TGA2, Transcription factor TGA2, Arabidopsis thaliana

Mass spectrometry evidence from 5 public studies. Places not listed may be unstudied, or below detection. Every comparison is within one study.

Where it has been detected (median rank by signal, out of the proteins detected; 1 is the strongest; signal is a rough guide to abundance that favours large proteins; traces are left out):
- root — rank 3600 of 7800 (2 studies, 2000 to 5100)
- whole plant — rank 4000 of 8400 (2 studies, 2600 to 5400)
- seed — rank 4200 of 7800 (1 study)

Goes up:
- Arabidopsis thaliana plants; nitrogen starvation vs control with nitrogen, in atg8 nine-gene mutant: 3-fold (n=4)